Polar metabolites in human erythrocyte cultures infected with Babesia divergens (targeted LC-MS, negative mode)

Babesia divergens is a tick-borne apicomplexan parasite that invades red blood cells and causes human babesiosis. Human erythrocytes were kept in culture with the parasite until about 40% of cells were infected. The washed cell pellets, which mix infected and uninfected cells, were extracted with cold methanol. Nucleotides, nucleosides, vitamins, sugars and organic acids were then measured by targeted LC-MS/MS.

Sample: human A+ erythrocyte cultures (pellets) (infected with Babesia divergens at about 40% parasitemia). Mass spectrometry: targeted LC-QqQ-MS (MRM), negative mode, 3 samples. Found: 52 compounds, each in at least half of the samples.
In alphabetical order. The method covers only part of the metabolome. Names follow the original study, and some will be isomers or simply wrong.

• 2'-Deoxyadenosine 5'-monophosphate
• 2'-Deoxycytidine 5'-monophosphate
• 2'-Deoxyuridine
• 3-Hydroxybenzoic acid
• 3-Methylglutaric acid
• 4-Hydroxyphenylpyruvic acid
• 4-Pyridoxic acid
• 5'-Methylthioadenosine
• 6-Phosphogluconic acid
• Allantoin
• Cellobiose or Maltose
• CMP
• Cyclic AMP
• Cytidine
• gamma-Glutamylcysteine
• Glutathione disulfide
• Guanine
• Hydroxyglutaric acid or Citramalic acid
• IMP
• Indole-3-acetic acid
• Indoline carboxylic acid
• Kynurenine
• Malonic acid
• Mannose or Sorbose
• N-Acetylglucosamine 1-phosphate or N-Acetylglucosamine 6-phosphate
• N-Acetylglucosamine or N-Acetylgalactosamine
• N-Acetylglutamic acid
• N-Acetylneuraminic acid
• Nicotinic acid
• Nicotinic acid mononucleotide
• o-Hydroxyhippuric acid
• Orotic acid
• Oxaloacetic acid
• Pantothenic acid
• Pentose
• Phenylpyruvic acid
• Pyridoxal 5'-phosphate
• Ribitol or Arabitol or Xylitol
• Riboflavin
• S-Adenosylhomocysteine
• Sphinganine
• Taurine
• Taurocholic acid
• TDP
• Thymidine
• Thymine
• Trehalose
• UDP-hexose
• UMP
• Uridine
• Xanthine
• Xanthosine

The extract holds both host red-cell and parasite metabolites. Bile acids such as taurocholic acid probably come from the human serum in the culture medium.